Med4 – Mediator of RNA polymerase II transcription subunit 4 in Rattus norvegicus

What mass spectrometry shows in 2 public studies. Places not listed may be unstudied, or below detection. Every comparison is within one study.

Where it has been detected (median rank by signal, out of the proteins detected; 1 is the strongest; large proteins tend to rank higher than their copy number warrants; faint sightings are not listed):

- heart primordium	#3500 of 7200 (1 study)
- primitive heart tube	#3900 of 7100 (1 study)
- INS-1E cells	#6200 of 10000 (1 study)

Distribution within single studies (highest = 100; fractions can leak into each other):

- fractions of INS-1E cells: membranes 100, nucleus 59, whole 35, cytoplasm 13

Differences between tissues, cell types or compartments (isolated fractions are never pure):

- Rattus norvegicus INS-1E cells | membrane fraction vs total lysate | 2.3x higher (n=3)
- Rattus norvegicus INS-1E cells | nucleus vs total lysate | 1.6x higher (n=3)